## rpsP (Small ribosomal subunit protein bS16) in Bacteroides thetaiotaomicron

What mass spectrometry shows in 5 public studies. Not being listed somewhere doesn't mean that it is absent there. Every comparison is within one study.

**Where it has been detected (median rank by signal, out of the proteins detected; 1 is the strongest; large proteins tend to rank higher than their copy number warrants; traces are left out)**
* cultured cells (Bacteroides thetaiotaomicron with Agathobacter rectalis)  #100 of 2000 (1 study)
* cultured cells  #130 of 1900 (4 studies, 65 to 540)

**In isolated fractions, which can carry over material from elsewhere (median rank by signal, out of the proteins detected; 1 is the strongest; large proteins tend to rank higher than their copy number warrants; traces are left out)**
* cultured cells, membranes  #280 of 3200 (1 study)

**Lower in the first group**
* whole cells of Bacteroides thetaiotaomicron VPI-5482; rokA deletion in ppGpp0 background vs ppGpp0 alone: 1.7x (n=6)